C4B63_38g47 fructose-bisphosphatase, Trypanosoma cruzi

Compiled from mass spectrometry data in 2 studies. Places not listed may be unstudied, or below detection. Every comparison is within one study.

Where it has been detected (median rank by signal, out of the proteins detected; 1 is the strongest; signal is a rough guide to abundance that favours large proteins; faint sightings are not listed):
* cultured cells (Trypanosoma cruzi with Rattus norvegicus); rank 460 of 3100 (1 study)
* trypomastigotes; rank 920 of 2300 (1 study)
* cultured cells; rank 1100 of 3200 (1 study)

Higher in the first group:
* metacyclic trypomastigotes vs epimastigotes [Trypanosoma cruzi Sylvio X10 metacyclic trypomastigotes purified from culture vs Trypanosoma cruzi Sylvio X10 epimastigotes from axenic culture]: 1.8× (n=4)
* amastigotes vs epimastigotes [Trypanosoma cruzi Sylvio X10 amastigotes purified from infected H9-C2 cardiomyocyte cultures vs Trypanosoma cruzi Sylvio X10 epimastigotes from axenic culture]: 2.9× (n=4)
* cell-derived trypomastigotes vs epimastigotes [Trypanosoma cruzi Sylvio X10 cell culture-derived trypomastigotes from infected H9-C2 cardiomyocyte cultures vs Trypanosoma cruzi Sylvio X10 epimastigotes from axenic culture]: 1.4× (n=4)